MRPL53 Large ribosomal subunit protein mL53 in Homo sapiens [Q96EL3] (entries 1 to 205 of 616)

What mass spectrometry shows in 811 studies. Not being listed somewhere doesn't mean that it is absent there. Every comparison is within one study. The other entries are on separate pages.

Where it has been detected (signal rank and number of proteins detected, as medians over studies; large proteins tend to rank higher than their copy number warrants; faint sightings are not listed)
- CA1 region of hippocampus  rank 630 of 5300 (1 study)
- pelvis bone marrow  rank 670 of 5500 (1 study)
- OV231 cells  rank 780 of 7200 (1 study)
- PEO1 cells  rank 840 of 6300 (1 study)
- vertebra bone marrow  rank 860 of 5400 (1 study)
- skin organoid epidermis  rank 1000 of 7100 (1 study)
- SEM cells  rank 1200 of 8100 (1 study)
- MAST109 cells  rank 1200 of 8700 (1 study)
- T-REx-293 cells  rank 1300 of 8900 (1 study)
- IMR-90 cells  rank 1200 of 7500 (1 study)
- SCaBER cells  rank 1100 of 5400 (1 study)
- OVCAR-3 cells  rank 1300 of 7300 (3 studies, 1100 to 2200)
- KCNR cells  rank 1400 of 8700 (1 study)
- jejunal enteroids  rank 1200 of 6700 (1 study)
- glioblastoma primary cells  rank 920 of 3200 (1 study)
- HMC3 cells  rank 1500 of 8100 (2 studies, 830 to 2200)
- OV81.2 cells  rank 1400 of 7200 (1 study)
- Mast97 cells  rank 1600 of 8700 (1 study)
- SK-MEL-2 cells  rank 1400 of 6600 (1 study)
- prostate cancer cells  rank 1600 of 8400 (2 studies, 1500 to 1700)
- A431 cells  rank 1600 of 7900 (3 studies, 1200 to 2600)
- MFM223 and MDA-MB-231 cells  rank 1500 of 6900 (1 study)
- diffuse intrinsic pontine glioma cells  rank 920 of 2600 (1 study)
- subcutaneous adipose tissue  rank 1100 of 3900 (1 study)
- KM12 cells  rank 1500 of 6700 (1 study)
- H441 cells  rank 1600 of 7600 (3 studies, 1100 to 2500)
- left ventricle myocardium  rank 970 of 2800 (1 study)
- mobilized peripheral blood CD34+ cells  rank 1700 of 8300 (1 study)
- JHOC-5 cells  rank 1500 of 6900 (2 studies, 1500 to 1600)
- A375R cells  rank 1400 of 5600 (1 study)
- stem cell-derived islets  rank 1300 of 4700 (1 study)
- leukemic stem/progenitor cells  rank 1700 of 7800 (1 study)
- DKFZ-BT66 cells  rank 1400 of 5700 (1 study)
- double-positive cells  rank 1500 of 5800 (1 study)
- NCI-H292 cells  rank 870 of 2000 (1 study)
- QBI-293 cells  rank 1600 of 7000 (1 study)
- neurons  rank 1500 of 5800 (1 study)
- teratoma  rank 1200 of 3400 (1 study)
- amniotic fluid cells  rank 1100 of 2700 (1 study)
- jejunal mucosa  rank 1600 of 6400 (1 study)
- NCI-H23 cells  rank 1600 of 6100 (2 studies, 1500 to 1700)
- LP-1 cells  rank 1900 of 8100 (1 study)
- telencephalic organoids  rank 1600 of 5900 (1 study)
- bronchoalveolar lavage fluid  rank 1400 of 4600 (1 study)
- MM.1S cells  rank 1600 of 5600 (8 studies, middle half 1300 to 2300)
- Flp-In 293 cells  rank 1800 of 7700 (1 study)
- SK-N-BE(2) cells  rank 1700 of 6600 (2 studies, 840 to 2600)
- ES-2 cells  rank 1500 of 4800 (1 study)
- jejunal enterocytes  rank 1700 of 6200 (1 study)
- pancreatic cancer cells  rank 1700 of 6300 (3 studies, 1400 to 2100)
- MD55A3 cells  rank 1900 of 7700 (1 study)
- A549 cells (Homo sapiens with Human adenovirus C serotype 5)  rank 1600 of 5600 (1 study)
- SW620 cells  rank 1800 of 6500 (5 studies, 1500 to 2200)
- LNCaP cells  rank 1700 of 6000 (7 studies, 1400 to 2300)
- EBC-1 cells  rank 1600 of 5000 (2 studies, 990 to 2100)
- Ewing sarcoma cells  rank 1900 of 7300 (1 study)
- pericytes (Homo sapiens with Severe acute respiratory syndrome coronavirus 2)  rank 1800 of 6500 (1 study)
- H460 cells  rank 1500 of 4800 (2 studies, 1400 to 1600)
- induced hepatocytes  rank 1700 of 5900 (1 study)
- occipital artery  rank 1500 of 4200 (1 study)
- 143B cells  rank 1500 of 4500 (1 study)
- coronary artery endothelial cells  rank 1500 of 4700 (3 studies, 1200 to 2600)
- HPAF-II cells  rank 1000 of 1900 (1 study)
- OVSAHO cells  rank 1600 of 5000 (1 study)
- NIH:OVCAR-3 cells  rank 1600 of 4900 (1 study)
- HepG2 cells  rank 1800 of 6400 (18 studies, middle half 1600 to 2400)
- temporal artery  rank 1500 of 4200 (1 study)
- CaOV3 cells  rank 1600 of 5000 (1 study)
- rectal cancer  rank 1400 of 4000 (1 study)
- HEK293 cells  rank 1900 of 6500 (40 studies, middle half 1600 to 2400)
- HSC-6 cells  rank 1300 of 3200 (1 study)
- CD4+ T cells  rank 2000 of 7700 (2 studies, 1800 to 2200)
- A549-ACE2 cells (Homo sapiens with Severe acute respiratory syndrome-related coronavirus)  rank 1700 of 5700 (1 study)
- SK-N-SH cells (Homo sapiens with Severe acute respiratory syndrome coronavirus 2)  rank 1600 of 4600 (1 study)
- bone marrow plasma cells  rank 1600 of 4900 (2 studies, 1200 to 2100)
- colorectal adenoma  rank 1700 of 5200 (2 studies, 1600 to 1800)
- RPMI-8226 cells  rank 1800 of 6200 (2 studies, 1600 to 2100)
- HL-60 cells  rank 1800 of 5500 (2 studies)
- pancreatic ductal adenocarcinoma xenograft (Homo sapiens with Mus musculus)  rank 1300 of 2800 (1 study)
- KURAMOCHI cells  rank 1700 of 5100 (1 study)
- skin fibroblasts  rank 2000 of 7300 (2 studies, 1300 to 2800)
- skull bone marrow  rank 1600 of 4300 (1 study)
- BE(2)-C cells  rank 1800 of 5400 (2 studies, 1200 to 2300)
- 22Rv1 cells  rank 1700 of 5200 (7 studies, 1200 to 2900)
- A549-ACE2 cells  rank 1800 of 5400 (2 studies, 1700 to 1800)
- RH36 cells  rank 1600 of 4300 (1 study)
- OVCAR-8 cells  rank 1900 of 6000 (1 study)
- HT-29 cells  rank 2100 of 7100 (6 studies, 1600 to 3200)
- MO3.13 cells  rank 1100 of 2000 (1 study)
- SW480 cells  rank 2100 of 6900 (7 studies, 890 to 2800)
- PC-3 cells  rank 2100 of 7500 (5 studies, 1900 to 3100)
- SK-N-BE(2)-C cells  rank 1700 of 4700 (1 study)
- Panc-1 cells  rank 2000 of 6600 (5 studies, 520 to 3300)
- HEK293 Flp-In cells  rank 2300 of 8400 (1 study)
- SK-OV-3 cells  rank 1600 of 4400 (4 studies, 340 to 2500)
- VL-17A cells  rank 1900 of 6100 (1 study)
- A549-ACE2 cells (Homo sapiens with Severe acute respiratory syndrome coronavirus 2)  rank 1800 of 5400 (2 studies)
- ACH-3P cells  rank 1300 of 2600 (1 study)
- lymphoma cell lines  rank 2400 of 9100 (1 study)
- SK-N-SH cells  rank 1400 of 3300 (1 study)
- NCI-H660 cells  rank 2400 of 9500 (1 study)
- RD cells  rank 2200 of 7700 (2 studies, 2100 to 2400)
- pericytes (Homo sapiens with Human immunodeficiency virus 1 with Severe acute respiratory syndrome coronavirus 2)  rank 2100 of 6500 (1 study)
- IGROV1 cells  rank 1800 of 5200 (1 study)
- HFFF-TERT fibroblasts (Homo sapiens with human cytomegalovirus)  rank 2200 of 7300 (1 study)
- intestine  rank 1300 of 2600 (1 study)
- PSN1 cells  rank 2400 of 8900 (1 study)
- CD4+ CAR-T cells  rank 1900 of 5100 (1 study)
- iPSC-derived macrophages  rank 2100 of 6400 (2 studies, 2000 to 2200)
- breast tumor  rank 1800 of 4900 (3 studies, 1100 to 3200)
- MV4-11 cells  rank 2100 of 6300 (6 studies, 880 to 2600)
- OPM-2 cells  rank 2400 of 8100 (1 study)
- LX-2 cells  rank 2200 of 7300 (2 studies, 2200 to 2300)
- MCF-7 cells  rank 1900 of 5400 (24 studies, middle half 1700 to 2400)
- mesangial cells  rank 2200 of 6800 (1 study)
- HEK293A cells  rank 1700 of 4400 (1 study)
- U-87 MG cells  rank 2300 of 7400 (3 studies, 1800 to 2600)
- microglia  rank 2200 of 7200 (1 study)
- DLD-1 cells  rank 2200 of 6600 (5 studies, 1600 to 2800)
- LS174T cells  rank 1800 of 4700 (2 studies, 1600 to 2100)
- HSMM-C3 cells  rank 1700 of 4100 (1 study)
- T cells  rank 1900 of 5100 (1 study)
- Calu-3 cells  rank 2300 of 7400 (1 study)
- myocardium  rank 1400 of 2800 (1 study)
- SaOS-2 cells  rank 2000 of 5400 (2 studies, 630 to 3300)
- SK-MEL-147 cells  rank 2400 of 8000 (1 study)
- H1299 cells  rank 2300 of 7300 (3 studies, 1700 to 2600)
- NCI-H2030 cells  rank 2000 of 5600 (2 studies, 1500 to 2600)
- bone marrow mesenchymal stem cells  rank 1700 of 4000 (1 study)
- bladder cancer cell lines  rank 1900 of 4900 (1 study)
- VCaP cells  rank 2100 of 6300 (2 studies)
- 451Lu cells  rank 1700 of 4000 (1 study)
- NB1 cells  rank 2500 of 8300 (2 studies)
- cultured adipocytes  rank 2100 of 6000 (1 study)
- Huh1 cells  rank 2100 of 5900 (2 studies, 1800 to 2400)
- induced pluripotent stem cells  rank 2400 of 7800 (13 studies, middle half 2000 to 2800)
- intrahepatic cholangiocarcinoma cell lines  rank 1400 of 2700 (1 study)
- HEL cells  rank 2000 of 5500 (1 study)
- HEK293T cells  rank 2100 of 5500 (38 studies, middle half 1800 to 2500)
- PL-21 cells  rank 2100 of 5700 (1 study)
- Huh7 cells  rank 2400 of 7400 (9 studies, middle half 1900 to 3600)
- A2780 cells  rank 2400 of 7300 (3 studies, 2100 to 2500)
- glioblastoma cells  rank 2200 of 6400 (5 studies, 1600 to 5700)
- MCF10A cells  rank 2200 of 6300 (7 studies, 760 to 4500)
- trophectoderm-like cells  rank 2600 of 8600 (1 study)
- SK-N-SH cells (Homo sapiens with Japanese encephalitis virus)  rank 1600 of 3200 (1 study)
- SH-SY5Y cells  rank 2400 of 7300 (14 studies, middle half 1900 to 2700)
- T47D cells  rank 1900 of 4700 (6 studies, 1600 to 3200)
- SIG-M5 cells  rank 2200 of 5800 (1 study)
- MEG-01 cells  rank 2400 of 7300 (2 studies, 1800 to 3100)
- JeKo-1 cells  rank 2100 of 5500 (1 study)
- soleus muscle  rank 2200 of 5800 (1 study)
- Jurkat cells  rank 2300 of 6500 (11 studies, middle half 1800 to 3000)
- SK-N-SH cells (Homo sapiens with West Nile virus)  rank 1600 of 3200 (1 study)
- lung endothelial cells  rank 2600 of 8500 (1 study)
- differentiated neural progenitor cells  rank 2200 of 5900 (1 study)
- MM6 cells  rank 2200 of 5900 (1 study)
- EA.hy926 cells  rank 2600 of 7900 (2 studies, 1900 to 3200)
- neural progenitor cells  rank 2500 of 7300 (3 studies, 1700 to 4100)
- SK-BR-3 cells  rank 2200 of 5600 (3 studies, 1700 to 3400)
- liver sinusoidal endothelial cells  rank 2400 of 6800 (1 study)
- aortic endothelial cells  rank 2700 of 8600 (1 study)
- SW1463 cells  rank 2700 of 8600 (1 study)
- SU-DIPGXIII cells  rank 1500 of 2600 (1 study)
- pancreatic neuroendocrine neoplasm  rank 2500 of 7000 (1 study)
- U2OS cells  rank 2200 of 5700 (14 studies, middle half 1700 to 3100)
- pericytes  rank 2400 of 6500 (1 study)
- LPS141 cells  rank 2400 of 6600 (1 study)
- A375 cells  rank 2300 of 6100 (9 studies, middle half 2100 to 2800)
- iPSC-derived cardiac cells  rank 2500 of 6800 (1 study)
- pluripotent stem cells  rank 2200 of 5600 (1 study)
- A549 cells (Homo sapiens with Severe acute respiratory syndrome coronavirus 2)  rank 2000 of 4500 (3 studies, 940 to 3300)
- AML cells  rank 2300 of 5800 (4 studies, 1500 to 3000)
- Ramos cells  rank 2400 of 6600 (3 studies, 1900 to 3500)
- QH cells  rank 1800 of 3500 (1 study)
- cultured cancer cells  rank 2700 of 8300 (1 study)
- cardiac endothelial cells  rank 2700 of 8400 (1 study)
- THP-1 macrophages  rank 2200 of 5500 (5 studies, 1800 to 2800)
- HCT116 cells  rank 2200 of 5500 (28 studies, middle half 1800 to 2800)
- kidney endothelial cells  rank 2800 of 8500 (1 study)
- C3A cells  rank 1800 of 3400 (1 study)
- SCC-25 cells  rank 1700 of 3300 (1 study)
- valve interstitial cells  rank 2600 of 7600 (1 study)
- HK-2 cells  rank 2000 of 4600 (2 studies, 1800 to 2300)
- iPSC-derived cardiomyocytes  rank 2400 of 6400 (4 studies, 1400 to 2600)
- MDA-MB-231 cells  rank 2100 of 4900 (25 studies, middle half 1700 to 2700)
- LNCaP-abl cells  rank 1300 of 1900 (1 study)
- PLB-985 cells  rank 2300 of 5900 (1 study)
- cancer cell lines  rank 2500 of 6900 (2 studies, 2300 to 2700)
- NUGC-4 cells  rank 1500 of 2300 (1 study)
- neural stem cells  rank 2800 of 8400 (2 studies, 2200 to 3300)
- iPSC-derived myoblasts  rank 2300 of 5700 (1 study)
- hESC-derived organoids  rank 2600 of 7200 (1 study)
- HEK293T cells (Homo sapiens with Severe acute respiratory syndrome coronavirus 2)  rank 2200 of 5200 (1 study)
- KYSE-270 cells  rank 2800 of 8300 (1 study)
- U251 cells  rank 2300 of 5400 (3 studies, 1600 to 2900)
- LUHMES cells  rank 2100 of 4700 (2 studies, 1500 to 2700)
- AMO-1 cells  rank 2200 of 5300 (1 study)
- H4 cells  rank 2200 of 5100 (1 study)
- 293T cells (Homo sapiens with Severe acute respiratory syndrome coronavirus 2)  rank 2700 of 7600 (1 study)
- Flp-In T-REx 293 cells  rank 2800 of 8300 (1 study)
- 293T cells  rank 2300 of 5400 (2 studies, 1900 to 2700)
- cholangiocytes  rank 2700 of 7500 (1 study)
- SU.86.86 cells  rank 2800 of 7900 (1 study)
- HMy2.C1R cells  rank 2700 of 7700 (1 study)